Title: Arabidopsis thaliana EIF4E1 – Eukaryotic translation initiation factor 4E-1

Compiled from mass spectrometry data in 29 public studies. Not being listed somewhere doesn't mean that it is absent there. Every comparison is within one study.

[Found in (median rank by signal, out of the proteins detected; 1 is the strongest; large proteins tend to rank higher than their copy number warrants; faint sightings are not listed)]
• mature pollen	no. 530 of 3700 (1 study)
• cell suspension culture	no. 1500 of 4800 (1 study)
• cultured cells	no. 1400 of 3500 (3 studies, 1000 to 3100)
• rosette	no. 960 of 1600 (1 study)
• embryo	no. 1000 of 1900 (1 study)
• leaf	no. 1900 of 3800 (2 studies, 1800 to 2000)
• whole plant	no. 2100 of 4600 (5 studies, 1200 to 2600)
• seed	no. 3300 of 7800 (1 study)
• seedling	no. 2800 of 5200 (8 studies, middle half 2300 to 3100)
• shoot	no. 2600 of 3800 (2 studies, 2200 to 3000)
• root	no. 3300 of 5700 (4 studies, 2400 to 4700)

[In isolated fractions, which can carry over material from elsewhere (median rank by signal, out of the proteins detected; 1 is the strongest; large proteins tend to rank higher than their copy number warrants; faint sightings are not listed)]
• chloroplasts	no. 900 of 3700 (1 study)

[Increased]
• phosphate vs phosphate-starved — Arabidopsis thaliana suspension cell cultures — 1.6x (n=4)
• 8 h high light vs normal light — leaves of 5-week-old Arabidopsis thaliana Col-0 plants — 2.2x (n=4)

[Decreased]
• carbon starvation vs control with carbon — Arabidopsis thaliana Col-0 plants — 1.7x (n=4)
• carbon starvation vs control with carbon, in atg5 knockout — Arabidopsis thaliana plants — 1.5x (n=4)
• carbon starvation vs control with carbon, in atg7 knockout — Arabidopsis thaliana plants — 1.7x (n=4)
• carbon starvation vs control with carbon, in atg8 nine-gene mutant — Arabidopsis thaliana plants — 1.6x (n=4)

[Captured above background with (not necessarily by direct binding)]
• GFP-AGO1 pull-down vs Col-0 (no GFP) control pull-down, both after 1 h at 37°C — anti-GFP pull-downs from Arabidopsis thaliana seedlings — 7.9x (n=4)